# Homo sapiens COA1, Cytochrome c oxidase assembly factor 1 homolog

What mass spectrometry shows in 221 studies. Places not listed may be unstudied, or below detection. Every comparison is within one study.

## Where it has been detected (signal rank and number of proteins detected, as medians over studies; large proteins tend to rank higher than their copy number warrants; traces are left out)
• type 1 skeletal muscle fibers	no. 450 of 1900 (1 study)
• type 2 skeletal muscle fibers	no. 470 of 1900 (1 study)
• 2-cell embryo	no. 1400 of 6100 (1 study)
• bile duct	no. 1600 of 4600 (1 study)
• bone marrow plasma cells	no. 1600 of 3900 (1 study)
• OV231 cells	no. 2200 of 7200 (1 study)
• Flp-In T-REx 293 cells	no. 2400 of 8300 (1 study)
• NUGC-4 cells	no. 1400 of 2300 (1 study)
• left ventricle myocardium	no. 1600 of 2700 (1 study)
• BE(2)-C cells	no. 2600 of 7400 (1 study)
• EBC-1 cells	no. 2500 of 7100 (1 study)
• 143B cells	no. 2100 of 4500 (1 study)
• MKN45 cells	no. 1600 of 2400 (1 study)
• left ventricle	no. 2500 of 6200 (3 studies, 2000 to 4900)
• skeletal muscle	no. 1800 of 3100 (2 studies, 1100 to 2500)
• MEG-01 cells	no. 2800 of 7300 (2 studies, 2100 to 3500)
• mammary xenograft tumor (Homo sapiens with Mus musculus)	no. 3000 of 8100 (1 study)
• soleus muscle	no. 2600 of 5800 (1 study)
• germinal vesicle oocytes	no. 2700 of 6000 (1 study)
• PEO1 cells	no. 2700 of 6300 (1 study)
• right ventricle myocardium	no. 1800 of 2600 (1 study)
• glioma stem cells	no. 3200 of 8500 (2 studies, 2900 to 3500)
• Merkel cell carcinoma xenograft tumor (Homo sapiens with Mus musculus)	no. 3600 of 11000 (1 study)
• heart	no. 2300 of 4200 (1 study)
• cardiac organoids	no. 3000 of 6600 (1 study)
• interventricular septum	no. 2700 of 5400 (1 study)
• heart left ventricle	no. 3100 of 6800 (2 studies, 2900 to 3300)
• astrocytes (Homo sapiens with Severe acute respiratory syndrome coronavirus 2)	no. 2900 of 5600 (1 study)
• left atrium	no. 2800 of 5300 (1 study)
• RKO cells	no. 3200 of 6600 (2 studies, 2000 to 4300)
• Kasumi-1 cells	no. 2600 of 4500 (1 study)
• OCI-AML2 cells	no. 2600 of 4400 (1 study)
• A673 cells	no. 3200 of 6300 (1 study)
• RC-K8 cells	no. 3600 of 7800 (1 study)
• MEL202 R625G-DEG cells	no. 3600 of 7900 (1 study)
• liver	no. 2900 of 5000 (2 studies, 2000 to 3800)
• frontal cortex	no. 2600 of 4100 (1 study)
• right atrium	no. 3000 of 5200 (2 studies, 2900 to 3100)
• DAOY cells	no. 3500 of 7000 (1 study)
• KCNR cells	no. 3900 of 8700 (1 study)
• pancreatic cancer cells	no. 3400 of 6300 (3 studies, 2300 to 4700)
• induced pluripotent stem cells	no. 3800 of 7800 (9 studies, middle half 3500 to 5200)
• prostate cancer organoids	no. 3600 of 7100 (1 study)
• patient-derived tumoroids	no. 3500 of 6600 (1 study)
• SW480 cells	no. 3700 of 7400 (4 studies, 3200 to 4800)
• astrocytes (Homo sapiens with Human immunodeficiency virus 1 with Severe acute respiratory syndrome coronavirus 2)	no. 3200 of 5600 (1 study)
• stem cell-derived cerebral organoids	no. 3300 of 5600 (1 study)
• astrocytes	no. 3300 of 5600 (1 study)
• sperm	no. 3600 of 6800 (2 studies, 3000 to 4300)
• patient-derived glioblastoma cells	no. 2800 of 4100 (1 study)
• Huh7 cells (Homo sapiens with MERS coronavirus)	no. 3700 of 6900 (1 study)
• HCCLM3 cells	no. 3400 of 5800 (1 study)
• KM12C cells	no. 3700 of 6800 (1 study)
• K562 cells	no. 3900 of 7300 (10 studies, middle half 3700 to 4100)
• PSN1 cells	no. 4300 of 8900 (1 study)
• T47D cells	no. 3800 of 6900 (1 study)
• A549 cells (Homo sapiens with Influenza A virus)	no. 4300 of 8800 (2 studies, 4000 to 4600)
• OV81.2 cells	no. 3900 of 7200 (1 study)
• SK-BR-3 cells	no. 3400 of 5600 (1 study)
• 1321N1 cells	no. 4800 of 11000 (1 study)
• myocardium	no. 3600 of 6000 (1 study)
• skin tumor	no. 3800 of 6500 (1 study)
• embryonic stem cells	no. 4000 of 7200 (3 studies, 2900 to 4200)
• HEK293 cells	no. 4100 of 7200 (17 studies, middle half 3600 to 4900)
• D283 Med cells	no. 4700 of 9600 (1 study)
• HepG2 cells	no. 4400 of 8200 (6 studies, 3100 to 5500)
• induced hepatocytes	no. 3700 of 5900 (1 study)
• iPSC-derived cardiomyocytes	no. 4500 of 8500 (2 studies, 3200 to 5700)
• COR-L24 cells	no. 4500 of 8500 (1 study)
• SH-SY5Y cells	no. 4500 of 8400 (9 studies, middle half 3900 to 5000)
• KM12SM cells	no. 4000 of 6700 (1 study)
• Huh7 cells	no. 4300 of 7500 (4 studies, 3900 to 6900)
• CD4+ T cells	no. 4300 of 7700 (1 study)
• GSC456 glioblastoma stem cells	no. 4200 of 7000 (1 study)
• colorectal cancer organoids	no. 4000 of 6400 (1 study)
• cortical organoids	no. 3900 of 6100 (1 study)
• OVCAR-3 cells	no. 4700 of 8700 (2 studies, 2600 to 6700)
• iPSC-derived neurons	no. 4600 of 8200 (2 studies, 3600 to 5500)
• Ramos cells	no. 4200 of 6800 (1 study)
• Jurkat cells	no. 4400 of 7500 (3 studies, 4100 to 6000)
• MIA PaCa-2 cells	no. 4200 of 7000 (3 studies, 3900 to 5000)
• BLM cells	no. 4500 of 7700 (1 study)
• A549-ACE2 cells	no. 4100 of 6300 (1 study)
• kidney	no. 4100 of 6400 (1 study)
• prostate cancer cells	no. 5100 of 9600 (1 study)
• BT-20 cells	no. 4600 of 8100 (1 study)
• MDA-MB-468 cells	no. 4900 of 8800 (2 studies, 4000 to 5700)
• TT cells	no. 4700 of 8100 (1 study)
• NCI-H2030 cells	no. 4700 of 7900 (1 study)
• Huh7 cells (Homo sapiens with Severe acute respiratory syndrome coronavirus 2)	no. 4600 of 7600 (1 study)
• proximal tubular epithelial cells	no. 4200 of 6400 (1 study)
• Calu-3 cells	no. 4500 of 7400 (1 study)
• embryoid bodies	no. 5200 of 9500 (1 study)
• A549-ACE2 cells (Homo sapiens with Severe acute respiratory syndrome coronavirus 2)	no. 4200 of 6300 (1 study)
• prefrontal cortex	no. 4900 of 8500 (1 study)
• MDA-MB-231 cells	no. 5100 of 9300 (4 studies, 4200 to 5600)
• MCF7 cells	no. 4900 of 8600 (3 studies, 4300 to 5700)
• 293T cells	no. 4600 of 7600 (1 study)
• HMy2.C1R cells	no. 4700 of 7700 (1 study)
• gastric cancer cell lines	no. 4700 of 7500 (1 study)
• T-REx-293 cells	no. 5100 of 8900 (1 study)
• SUM159PT cells	no. 4600 of 7200 (1 study)
• 293T cells (Homo sapiens with Severe acute respiratory syndrome coronavirus 2)	no. 4700 of 7600 (1 study)
• BT-549 cells	no. 4500 of 7000 (1 study)
• SK-MEL-2 cells	no. 4900 of 8000 (1 study)
• HEK293T cells	no. 4700 of 7300 (13 studies, middle half 3500 to 5000)
• SW620 cells	no. 4500 of 6800 (3 studies, 3900 to 5200)
• HAP1 cells	no. 4900 of 7900 (4 studies, 3700 to 5300)
• HCT116 cells	no. 4900 of 7600 (6 studies, 3400 to 6200)
• A549 cells	no. 5200 of 8600 (4 studies, 5000 to 6300)
• iPSC-derived microglia	no. 4500 of 6500 (1 study)
• N/TERT-1 keratinocytes	no. 4700 of 6900 (1 study)
• giant cell tumor of bone cells	no. 4800 of 7000 (1 study)
• SK-MEL-28 cells	no. 5900 of 11000 (1 study)
• U2OS cells	no. 4900 of 7300 (6 studies, 2700 to 6600)
• NALM-6 cells	no. 5100 of 8100 (1 study)
• SNU-C5 cells	no. 5100 of 8000 (1 study)
• MAST109 cells	no. 5300 of 8700 (1 study)
• THP-1 cells	no. 4900 of 7100 (1 study)
• SW1463 cells	no. 5400 of 8600 (1 study)
• Calu-3 cells (Homo sapiens with Severe acute respiratory syndrome coronavirus 2)	no. 5000 of 7400 (1 study)
• SNU-C5 cells (Homo sapiens with Escherichia coli)	no. 5600 of 9100 (1 study)
• HT-29 cells	no. 5100 of 7500 (1 study)
• HT-1080 cells	no. 5300 of 8200 (3 studies, 3500 to 5700)
• LPS141 cells	no. 5300 of 8200 (1 study)
• SU.86.86 cells	no. 5200 of 7900 (1 study)
• iPSC-derived dopaminergic neurons	no. 5500 of 8800 (1 study)
• PANC-1 cells	no. 5400 of 8400 (1 study)
• iPSC-derived neuronal cells	no. 5200 of 7600 (1 study)
• Caco-2 cells	no. 5100 of 7400 (1 study)
• Caco-2 cells (Homo sapiens with Severe acute respiratory syndrome coronavirus 2)	no. 5100 of 7400 (1 study)
• Mast97 cells	no. 5600 of 8700 (1 study)
• mobilized peripheral blood CD34+ cells	no. 5500 of 8300 (1 study)
• ARPE-19 cells	no. 5500 of 8300 (1 study)
• KYSE-270 cells	no. 5500 of 8300 (1 study)
• OCI-Ly1 cells	no. 5500 of 7900 (1 study)
• A375 cells	no. 5600 of 8100 (3 studies, 2900 to 6100)
• lentoid bodies	no. 5900 of 8700 (1 study)
• LS180 cells	no. 6800 of 11000 (1 study)
• DLD-1 cells	no. 6300 of 9300 (2 studies, 6100 to 6500)

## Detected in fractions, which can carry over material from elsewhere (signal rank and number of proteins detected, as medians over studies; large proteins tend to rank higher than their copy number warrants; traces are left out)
• K562 cells, mitochondria	no. 440 of 3100 (1 study)
• HEK293T cells, mitochondria	no. 680 of 2800 (1 study)
• HCT116 cells, mitochondria	no. 810 of 2700 (1 study)
• IMR-5 cells, plasma membrane	no. 1300 of 4500 (1 study)

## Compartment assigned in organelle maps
• mitochondrion	U2OS cells, NCI-H1568 cells, NCI-H1975 cells, NCI-H2009 cells, NCI-H727 cells, Flp-In 293 cells, HEK293 cells, iNeurons, A549 cells
• mitochondrial membrane	HCC827 cells, NCI-H322 cells, U251 cells

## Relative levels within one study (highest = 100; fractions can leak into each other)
• biliary tract cancer cell lines 100, autonomic ganglia cancer cell lines 100, bone cancer cell lines 53, central nervous system cancer cell lines 52, down to urinary tract cancer cells 32
• SK-BR-3 cells 100, HCC1569 cells 46, BT-549 cells 45, HCC1937 cells 45, down to HCC1954 cells 36
• KARPAS-45 cells 100, HPB-ALL cells 85, P12-ICHIKAWA cells 85, DND-41 cells 84, down to MHH-CALL-2 cells 40
• COR-L24 cells 100, TT cells 70, SU.86.86 cells 45, KYSE-270 cells 40
• PLC/PRF/5 cells 100, HuH-1 cells 65, HepG2 cells 56, SNU-182 cells 54, down to Huh7 cells 5
• K562 cells 100, BLM cells 53, Jurkat cells 52, NCI-H2030 cells 49, down to A431 cells 17
• PLC/PRF/5 cells 100, HuH-1 cells 65, HepG2 cells 56, SNU-182 cells 53, down to Huh7 cells 5
• fractions of HEK293T cells: REEP5-positive ER membrane vesicles 100, whole 61, microsomes 30
• fractions of MDA-MB-231 cells: motile vesicles 100, blebbisomes 73, large extracellular vesicles 23

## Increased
• A. baumannii outer membrane vesicles (100 μg/ml, 3 h) vs PBS [human A549 lung epithelial cells]: 1.4-fold (n=5)
• YME1L siRNA vs control siRNA, in wild type [mitochondria isolated from human HEK293 cells]: 1.6-fold (n=3)
• hypoxia (1% O2, 1 week) vs normoxia (21% O2) [human HEK293 wild-type cells]: 1.8-fold (n=3)
• NDUFB10 knockout vs wild type [human HEK293T cells]: 1.6-fold (n=3)
• TIMMDC1 knockout vs wild type [human HEK293T cells]: 1.5-fold (n=3)
• narciclasine (24 h) vs DMSO [human HMC3 microglial cells]: 1.6-fold (n=3)
• Torin2 (24 h) vs DMSO [human HMC3 microglial cells]: 2.1-fold (n=3)
• iPSC 201B7 vs parental dermal fibroblasts [human induced pluripotent stem cells 201B7 vs human dermal fibroblasts HDF1388 in culture]: 3-fold (n=3)
• day 60 vs day 5 of maturation, wild type [human iPSC-derived cardiomyocytes]: 6.2-fold (n=3)
• compound T (48 h) vs DMSO [human LNCaP cells]: 1.5-fold (n=3)
• 500 nM brequinar (7 days) vs DMSO [human PaTu-8902 pancreatic cancer cells]: 1.6-fold (n=3)
• 5 uM brequinar (7 days) vs DMSO [human PaTu-8902 pancreatic cancer cells]: 1.8-fold (n=3)
• MVA infection (12 h) vs mock-infected (12 h) [PMA-differentiated human THP-1 macrophages]: 1.4-fold (n=2)
• MVA infection with cytosine arabinoside (12 h) vs mock-infected (12 h) [PMA-differentiated human THP-1 macrophages]: 1.3-fold (n=2)
• CPSF6 knockdown vs non-silencing control, both at 39 °C [human U-2 OS osteosarcoma cells]: 1.7-fold (n=4)

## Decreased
• EBV infection (2 days) vs uninfected [primary B cells isolated from human peripheral blood and cultured]: 1.4-fold (n=3)
• SARS-CoV-2 infection (24 h) vs mock [human Calu-3 cells]: 1.3-fold (n=3)
• embryoid bodies vs iPSCs [embryoid bodies differentiated from human hi12 iPSCs vs human hi12 induced pluripotent stem cells]: 1.5-fold (n=3)
• embryoid body differentiation vs undifferentiated stem cells [embryoid bodies differentiated from human H9 embryonic stem cells vs human H9 embryonic stem cells]: 1.5-fold (n=3)
• embryoid body differentiation vs undifferentiated stem cells [embryoid bodies differentiated from human HS980 embryonic stem cells vs human HS980 embryonic stem cells]: 1.7-fold (n=3)
• HA-tagged Orf9b expression vs mock, in wild-type cells [human HEK293 cells grown on galactose medium]: quantified only in WT mock (n=4)
• MFN2 knockout vs wild type [human HEK293 cells]: 1.6-fold (n=5)
• induced hepatocytes vs iPSCs, both control [induced hepatocytes differentiated from human iPSCs in culture vs human induced pluripotent stem cells]: 1.7-fold (n=5)
• day 17 of differentiation vs day 0 [human induced pluripotent stem cells differentiated into keratinocytes in culture]: 1.8-fold (n=5)
• day 13 of differentiation vs day 0 iPSCs [human Ff-I01 iPSCs differentiated into hepatocyte-like cells in 2D culture]: 1.6-fold (n=3)
• hepatocellular carcinoma vs intrahepatic cholangiocarcinoma on normal liver [fresh-frozen tumour tissue from patients with liver or bile duct cancers]: 1.7-fold (n=6)
• long-term estrogen-deprived (LTED) cells in their own estrogen-free medium vs parental cells in normal medium [human MCF7 breast cancer cells]: 1.7-fold (n=3)
• long-term estrogen deprivation vs parental regular medium [human MCF7 breast cancer cells]: 1.6-fold (n=3)
• palbociclib (7 days) vs DMSO, in serum-containing medium [human MDA-MB-231 breast cancer cells]: 1.3-fold (n=2)
• 3% FBS vs 10% FBS, both with retinoic acid for 6 days [human SH-SY5Y neuroblastoma cells]: quantified only in high RA d6 (n=3)
• SW620 vs SW480 cells [human SW620 colorectal adenocarcinoma cells vs human SW480 colorectal adenocarcinoma cells]: 1.3-fold (n=3)
• DON vs untreated [human U1 promonocytic cells latently infected with HIV-1]: 1.5-fold (n=3)
• DON plus prostratin vs untreated [human U1 promonocytic cells latently infected with HIV-1]: 1.5-fold (n=3)

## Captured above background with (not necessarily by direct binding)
• GFP-METTL9 pull-down vs GFP alone [GFP-Trap pull-downs from human HEK-293 T-REx Flp-In cells]: quantified only in GFP-METTL9 (n=3)
• AGT-Mi-expressing cells vs untransfected cells, anti-AGT pull-down [anti-AGT immunoprecipitates from human HEK293 cells]: 5.4-fold (n=3)
• FLAG-SFXN4 pull-down vs control pull-down [anti-FLAG pull-downs from human HEK293 cells]: 7.9-fold (n=3)
• COA1-FLAG pull-down vs parental cells without FLAG, Triton X-100 solubilisation [anti-FLAG pull-downs from human HEK293T cells]: 160-fold (n=3)
• FAM134B BiCAP pull-down vs control vector pull-down, both with Torin 1 [anti-GFP BiCAP pull-downs from human HEK293T cells co-expressing V1 and V2 constructs]: quantified only in FAM134B Torin (n=3)
• AFG3L2-His pull-down vs cells without His-tagged bait [anti-His pull-downs from human HEK293T Flp-In T-REx cells after DSP cross-linking and digitonin lysis]: 15-fold (n=4)
• AFG3L2 E408Q-His pull-down vs cells without His-tagged bait [anti-His pull-downs from human HEK293T Flp-In T-REx cells after DSP cross-linking and digitonin lysis]: 8.5-fold (n=4)
• 3D spheres enriched for cancer stem cells vs adherent 2D culture [primary high-grade serous ovarian cancer cells derived from patient ascites and cultured ex vivo]: 2.9-fold (n=10)

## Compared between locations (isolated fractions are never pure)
• membrane/organelle fraction vs cytosol, resting cells [Homo sapiens CD4+ T cells]: 8.9-fold higher (n=3)
• HepG2 cells vs PH5CH hepatocytes [Homo sapiens]: 2.1-fold higher (n=3)
• type II vs type I fibers, before training [Homo sapiens skeletal muscle]: 2-fold lower (n=12)
• type II vs type I fibers, before training [Homo sapiens skeletal muscle]: 2.3-fold lower (n=12)